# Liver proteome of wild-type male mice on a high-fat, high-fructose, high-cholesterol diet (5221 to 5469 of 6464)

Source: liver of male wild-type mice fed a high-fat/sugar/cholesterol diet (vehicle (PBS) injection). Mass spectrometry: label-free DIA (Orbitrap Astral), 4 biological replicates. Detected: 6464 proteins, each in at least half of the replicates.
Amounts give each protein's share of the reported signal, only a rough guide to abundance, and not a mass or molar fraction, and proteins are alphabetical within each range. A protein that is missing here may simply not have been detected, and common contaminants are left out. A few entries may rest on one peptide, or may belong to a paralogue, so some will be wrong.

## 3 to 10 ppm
gene,accession,protein
Abitram,Q80ZQ9,Protein Abitram
Acyp2,P56375,Acylphosphatase-2
Afg2b,A0A7N9VSG0,ATPase family gene 2 protein homolog B
Agpat5,Q9D1E8,1-acyl-sn-glycerol-3-phosphate acyltransferase epsilon
Alg13,Q9D8C3,UDP-N-acetylglucosamine transferase subunit ALG13
Als2,Q920R0,Alsin
Als2cl,Q60I26,ALS2 C-terminal-like protein
Anapc7,Q9WVM3,Anaphase-promoting complex subunit 7
Ankrd40,Q5SUE8,Ankyrin repeat domain-containing protein 40
Anxa13,Q99JG3,Annexin A13
Ap4m1,Q9JKC7,AP-4 complex subunit mu-1
Appl2,Q8K3G9,DCC-interacting protein 13-beta
Arhgap42,B2RQE8,Rho GTPase-activating protein 42
Arhgef2,Q60875,Rho guanine nucleotide exchange factor 2
Arid1a,A2BH40,AT-rich interactive domain-containing protein 1A
Art2a,P17981,T-cell ecto-ADP-ribosyltransferase 1
Atad2b,E9Q166,"ATPase family, AAA domain containing 2B"
Atp7b,Q64446,Copper-transporting ATPase 2
Atp9a,O70228,Probable phospholipid-transporting ATPase IIA
Atraid,Q6PGD0,All-trans retinoic acid-induced differentiation factor
Aurka,P97477,Aurora kinase A
Brd2,Q7JJ13,Bromodomain-containing protein 2
Camk1,Q91YS8,Calcium/calmodulin-dependent protein kinase type 1
Casd1,Q7TN73,N-acetylneuraminate (7)9-O-acetyltransferase
Casp1,P29452,Caspase-1
Casp9,Q8C3Q9,Caspase-9
Cbfb,Q08024,Core-binding factor subunit beta
Ccdc171,E9Q1U1,Coiled-coil domain-containing protein 171
Ccdc91,Q9D8L5,Coiled-coil domain-containing protein 91
Cdk13,Q69ZA1,Cyclin-dependent kinase 13
Cfp,P11680,Properdin
Chrac1,Q9JKP8,Chromatin accessibility complex protein 1
Clcn2,Q9R0A1,Chloride channel protein 2
Cldn1,O88551,Claudin-1
Cobl,Q5NBX1,Protein cordon-bleu
Cog6,Q8R3I3,Conserved oligomeric Golgi complex subunit 6
Ctr9,Q62018,RNA polymerase-associated protein CTR9 homolog
Cyp39a1,Q9JKJ9,24-hydroxycholesterol 7-alpha-hydroxylase
Ddx28,Q9CWT6,Probable ATP-dependent RNA helicase DDX28
Ddx47,Q9CWX9,Probable ATP-dependent RNA helicase DDX47
Ddx49,Q4FZF3,Probable ATP-dependent RNA helicase DDX49
Dennd5a,Q6PAL8,DENN domain-containing protein 5A
Dhx16,G3X8X0,Pre-mRNA-splicing factor ATP-dependent RNA helicase DHX16
Dock5,B2RY04,Dedicator of cytokinesis protein 5
Dohh,Q99LN9,Deoxyhypusine hydroxylase
Dynlt1,P51807,Dynein light chain Tctex-type 1
Edem2,Q8BJT9,ER degradation-enhancing alpha-mannosidase-like protein 2
Eepd1,Q3TGW2,Endonuclease/exonuclease/phosphatase family domain-containing protein 1
Egln1,Q91YE3,Egl nine homolog 1
Eml1,Q05BC3,Echinoderm microtubule-associated protein-like 1
Eml3,Q8VC03,Echinoderm microtubule-associated protein-like 3
Eogt,Q8BYW9,EGF domain-specific O-linked N-acetylglucosamine transferase
Epb41l1,Q9Z2H5,Band 4.1-like protein 1
Etv6,P97360,Transcription factor ETV6
Exosc2,Q8VBV3,Exosome complex component RRP4
Fbxo21,Q8VDH1,F-box only protein 21
Fcgr4,A0A0B4J1G0,Low affinity immunoglobulin gamma Fc region receptor III-A
Gbp9,Q8BTS3,Guanylate-binding protein 9
Git2,Q9JLQ2,ARF GTPase-activating protein GIT2
Gnpat,P98192,Dihydroxyacetone phosphate acyltransferase
Golph3l,Q8R088,Golgi phosphoprotein 3-like
Gpihbp1,Q9D1N2,Glycosylphosphatidylinositol-anchored high density lipoprotein-binding protein 1
Gpr180,Q8BPS4,Integral membrane protein GPR180
Gpsm3,Q3U1Z5,G-protein-signaling modulator 3
Gtpbp1,O08582,GTP-binding protein 1
Gtpbp8,Q9CY28,GTP-binding protein 8
Hck,P08103,Tyrosine-protein kinase HCK
Hdac2,P70288,Histone deacetylase 2
Hdgfl3,Q9JMG7,Hepatoma-derived growth factor-related protein 3
Hspa12a,Q8K0U4,Heat shock 70 kDa protein 12A
Ifrd2,Q9D8U0,Interferon-related developmental regulator 2
Igkv5-39,A0A075B5M7,Immunoglobulin kappa variable 5-39
Igkv6-17,P01633,Immunoglobulin kappa chain variable 6-17
Igkv6-32,A0A140T8N9,Immunoglobulin kappa variable 6-32
Imp4,Q8VHZ7,U3 small nucleolar ribonucleoprotein protein IMP4
Impact,O55091,Protein IMPACT
Inpp5d,Q9ES52,"Phosphatidylinositol 3,4,5-trisphosphate 5-phosphatase 1"
Ints11,Q9CWS4,Integrator complex subunit 11
Ints2,Q80UK8,Integrator complex subunit 2
Irf6,P97431,Interferon regulatory factor 6
Itga2b,Q9QUM0,Integrin alpha-IIb
Jmjd8,Q3TA59,JmjC domain-containing protein 8
Keap1,Q9Z2X8,Kelch-like ECH-associated protein 1
Khnyn,Q80U38,Protein KHNYN
Kif2a,P28740,Kinesin-like protein KIF2A
Lcn2,P11672,Neutrophil gelatinase-associated lipocalin
Lcp2,Q60787,Lymphocyte cytosolic protein 2
Lemd3,Q9WU40,Inner nuclear membrane protein Man1
Lmf2,Q8C3X8,Lipase maturation factor 2
Lyrm2,Q8R033,LYR motif-containing protein 2
Mafg,O54790,Transcription factor MafG
Map3k4,O08648,Mitogen-activated protein kinase kinase kinase 4
Mapda,Q80SY6,N6-Methyl-AMP deaminase
Marchf6,Q6ZQ89,E3 ubiquitin-protein ligase MARCHF6
Marf1,Q8BJ34,Meiosis regulator and mRNA stability factor 1
Mettl13,Q91YR5,eEF1A lysine and N-terminal methyltransferase
Mgme1,Q9CXC3,Mitochondrial genome maintenance exonuclease 1
Mnat1,P51949,CDK-activating kinase assembly factor MAT1
Mre11,Q61216,Double-strand break repair protein MRE11
Mrpl20,Q9CQL4,Large ribosomal subunit protein bL20m
Mrpl51,Q9CPY1,Large ribosomal subunit protein mL51
Mtrf1,Q8K126,"Peptide chain release factor 1, mitochondrial"
Naaa,Q9D7V9,N-acylethanolamine-hydrolyzing acid amidase
Nagpa,Q8BJ48,N-acetylglucosamine-1-phosphodiester alpha-N-acetylglucosaminidase
Ncf1,Q09014,Neutrophil cytosol factor 1
Neo1,P97798,Neogenin
Nifk,Q91VE6,MKI67 FHA domain-interacting nucleolar phosphoprotein
Nkiras2,Q9CR56,NF-kappa-B inhibitor-interacting Ras-like protein 2
Nme7,Q9QXL8,Nucleoside diphosphate kinase homolog 7
P10404,P10404,MLV-related proviral Env polyprotein
Pacs1,Q8K212,Phosphofurin acidic cluster sorting protein 1
Pak1ip1,Q9DCE5,p21-activated protein kinase-interacting protein 1
Palm,Q9Z0P4,Paralemmin-1
Pank2,Q7M753,"Pantothenate kinase 2, mitochondrial"
Paox,Q8C0L6,Peroxisomal N(1)-acetyl-spermine/spermidine oxidase
Parp16,Q7TMM8,Protein mono-ADP-ribosyltransferase PARP16
Pcid2,Q8BFV2,PCI domain-containing protein 2
Pcmtd2,Q8BHD8,Protein-L-isoaspartate O-methyltransferase domain-containing protein 2
Pdia2,D3Z6P0,Protein disulfide-isomerase A2
Plgrkt,Q9D3P8,Plasminogen receptor (KT)
Ppdpf,Q9CR37,Pancreatic progenitor cell differentiation and proliferation factor
Ppic,P30412,Peptidyl-prolyl cis-trans isomerase C
Ppil3,Q9D6L8,Peptidyl-prolyl cis-trans isomerase-like 3
Ppl,Q9R269,Periplakin
Ppp1r10,Q80W00,Serine/threonine-protein phosphatase 1 regulatory subunit 10
Ppp1r11,Q8K1L5,E3 ubiquitin-protein ligase PPP1R11
Ppp1r8,Q8R3G1,Nuclear inhibitor of protein phosphatase 1
Prkg1,P0C605,cGMP-dependent protein kinase 1
Prpf38a,Q4FK66,Pre-mRNA-splicing factor 38A
Psen2,Q61144,Presenilin-2
Psmg3,Q9CZH3,Proteasome assembly chaperone 3
Psmg4,P0C7N9,Proteasome assembly chaperone 4
Ptgis,O35074,Prostacyclin synthase
Ptpra,P18052,Receptor-type tyrosine-protein phosphatase alpha
Pusl1,A2ADA5,tRNA pseudouridine synthase-like 1
Pycr2,Q922Q4,Pyrroline-5-carboxylate reductase 2
Pyhin1,Q8BV49,Pyrin and HIN domain-containing protein 1
Pyroxd2,Q3U4I7,Pyridine nucleotide-disulfide oxidoreductase domain-containing protein 2
Q80X32,Q80X32,UPF0461 protein C5orf24 homolog
Q8C3W1,Q8C3W1,Uncharacterized protein C1orf198 homolog
Q9CWB7,Q9CWB7,Glutaredoxin-like protein C5orf63 homolog
Q9D937,Q9D937,Uncharacterized protein C11orf98 homolog
Qsox2,Q3TMX7,Sulfhydryl oxidase 2
Rab29,Q91YQ1,Ras-related protein Rab-7L1
Rabl6,Q5U3K5,Rab-like protein 6
Ralgapa2,A3KGS3,Ral GTPase-activating protein subunit alpha-2
Rbck1,Q9WUB0,RanBP-type and C3HC4-type zinc finger-containing protein 1
Rbm42,Q91V81,RNA-binding protein 42
Rce1,P57791,CAAX prenyl protease 2
Rgs10,Q9CQE5,Regulator of G-protein signaling 10
Rhpn2,Q8BWR8,Rhophilin-2
Ric8a,Q3TIR3,Chaperone Ric-8A
Ring1,O35730,E3 ubiquitin-protein ligase RING1
Rmc1,Q8VC42,Regulator of MON1-CCZ1 complex
Rmnd5a,Q80YQ8,E3 ubiquitin-protein ligase RMND5A
Rnasek,Q8K3C0,Ribonuclease kappa
Rpf2,Q9JJ80,Ribosome production factor 2 homolog
Rpia,P47968,Ribose-5-phosphate isomerase
Rps6kb1,Q8BSK8,Ribosomal protein S6 kinase beta-1
Rrp12,Q6P5B0,RRP12-like protein
Rrp15,Q9CYX7,RRP15-like protein
Rrp9,Q91WM3,U3 small nucleolar RNA-interacting protein 2
Rsrc1,Q9DBU6,Serine/Arginine-related protein 53
S100a8,P27005,Protein S100-A8
Samd9l,Q69Z37,Sterile alpha motif domain-containing protein 9-like
Sbno1,Q689Z5,Protein strawberry notch homolog 1
Sema4b,Q62179,Semaphorin-4B
Setd6,Q9CWY3,N-lysine methyltransferase SETD6
Sfr1,Q8BP27,Swi5-dependent recombination DNA repair protein 1 homolog
Shank3,Q4ACU6,SH3 and multiple ankyrin repeat domains protein 3
Sik3,Q6P4S6,Serine/threonine-protein kinase SIK3
Slc12a4,Q9JIS8,Solute carrier family 12 member 4
Slc16a2,O70324,Monocarboxylate transporter 8
Slc39a4,Q78IQ7,Zinc transporter ZIP4
Slc44a2,Q8BY89,Choline transporter-like protein 2
Smarca4,Q3TKT4,SWI/SNF-related matrix-associated actin-dependent regulator of chromatin subfamily A member 4
Smg9,Q9DB90,Nonsense-mediated mRNA decay factor SMG9
Smim12,Q78RX3,Small integral membrane protein 12
Sos1,Q62245,Son of sevenless homolog 1
Sowahc,Q8C0J6,Ankyrin repeat domain-containing protein SOWAHC
Srbd1,Q497V5,S1 RNA-binding domain-containing protein 1
Srgap2,Q91Z67,SLIT-ROBO Rho GTPase-activating protein 2
Srpk1,O70551,SRSF protein kinase 1
Stk3,Q9JI10,Serine/threonine-protein kinase 3
Stk39,Q9Z1W9,STE20/SPS1-related proline-alanine-rich protein kinase
Ston1,Q8CDJ8,Stonin-1
Sugp1,Q8CH02,SURP and G-patch domain-containing protein 1
Syvn1,Q9DBY1,E3 ubiquitin-protein ligase synoviolin
Taf12,Q8VE65,Transcription initiation factor TFIID subunit 12
Tbc1d23,Q8K0F1,TBC1 domain family member 23
Tdrp,Q8C5P7,Testis development-related protein
Tep1,P97499,Telomerase protein component 1
Tle3,Q08122,Transducin-like enhancer protein 3
Tmem150a,Q91WN2,Transmembrane protein 150A
Tmem165,P52875,Putative divalent cation/proton antiporter TMEM165
Tmem209,Q8BRG8,Transmembrane protein 209
Tmem63a,Q91YT8,Mechanosensitive cation channel TMEM63A
Tmf1,B9EKI3,TATA element modulatory factor
Tmtc3,Q8BRH0,Protein O-mannosyl-transferase TMTC3
Tnfaip8,Q921Z5,Tumor necrosis factor alpha-induced protein 8
Trim2,Q9ESN6,Tripartite motif-containing protein 2
Trim3,Q9R1R2,Tripartite motif-containing protein 3
Trim47,Q8C0E3,E3 ubiquitin-protein ligase TRIM47
Trmt1,Q3TX08,tRNA (guanine(26)-N(2))-dimethyltransferase
Trmt6,Q8CE96,tRNA (adenine(58)-N(1))-methyltransferase non-catalytic subunit TRM6
Trmt61a,Q80XC2,tRNA (adenine(58)-N(1))-methyltransferase catalytic subunit TRMT61A
Tsr1,Q5SWD9,Pre-rRNA-processing protein TSR1 homolog
Tubgcp4,Q9D4F8,Gamma-tubulin complex component 4
Ubl3,Q9Z2M6,Ubiquitin-like protein 3
Uprt,B1AVZ0,Uracil phosphoribosyltransferase homolog
Uqcc1,Q9CWU6,Ubiquinol-cytochrome c reductase complex assembly factor 1
Urgcp,Q5NCI0,Up-regulator of cell proliferation
Usp46/Usp12,P62069,Ubiquitin carboxyl-terminal hydrolase 46
Utp14a,Q640M1,U3 small nucleolar RNA-associated protein 14 homolog A
Vamp4,O70480,Vesicle-associated membrane protein 4
Vps54,Q5SPW0,Vacuolar protein sorting-associated protein 54
Wdr82,Q8BFQ4,WD repeat-containing protein 82
Wwc1,Q5SXA9,Protein KIBRA
Yod1,Q8CB27,Ubiquitin thioesterase OTU1
Ypel5,P62700,Protein yippee-like 5
Zbtb7a,O88939,Zinc finger and BTB domain-containing protein 7A
Zbtb9,Q8CDC7,Zinc finger and BTB domain-containing protein 9
Zcchc24,B2RVL6,Zinc finger CCHC domain-containing protein 24
Zfand3,Q497H0,AN1-type zinc finger protein 3

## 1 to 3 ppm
gene,accession,protein
Arhgef18,Q6P9R4,Rho guanine nucleotide exchange factor 18
Caap1,Q8VDY9,Caspase activity and apoptosis inhibitor 1
Cc2d1b,Q8BRN9,Coiled-coil and C2 domain-containing protein 1B
Cradd,O88843,Death domain-containing protein CRADD
Ctu2,Q3U308,Cytoplasmic tRNA 2-thiolation protein 2
Dusp22,Q99N11,Dual specificity protein phosphatase 22
Ear1,P97426,Eosinophil cationic protein 1
Ighv6-5,J3QK03,Immunoglobulin heavy variable V6-5
Insig2,Q91WG1,Insulin-induced gene 2 protein
Mad2l1,Q9Z1B5,Mitotic spindle assembly checkpoint protein MAD2A
Mettl21A,Q9CQL0,Protein N-lysine methyltransferase METTL21A
Nat9,Q3UG98,Alpha/beta-tubulin-N-acetyltransferase 9
Oit3,Q8R4V5,Oncoprotein-induced transcript 3 protein
Paxbp1,P58501,PAX3- and PAX7-binding protein 1
Pi4kb,Q8BKC8,Phosphatidylinositol 4-kinase beta
Polrmt,Q8BKF1,"DNA-directed RNA polymerase, mitochondrial"
Prcc,Q9EQC8,Papillary Renal Cell carcinoma (Translocation-associated)
Pum3,Q8BKS9,Pumilio homolog 3
Rnaseh2b,Q80ZV0,Ribonuclease H2 subunit B
Rnaseh2c,Q9CQ18,Ribonuclease H2 subunit C
Slc30a10,Q3UVU3,Calcium/manganese antiporter SLC30A10
Smad4,P97471,Mothers against decapentaplegic homolog 4
Smtn,Q921U8,Smoothelin
Tmppe,D3Z286,Transmembrane protein with metallophosphoesterase domain
Vrk2,Q8BN21,Serine/threonine-protein kinase VRK2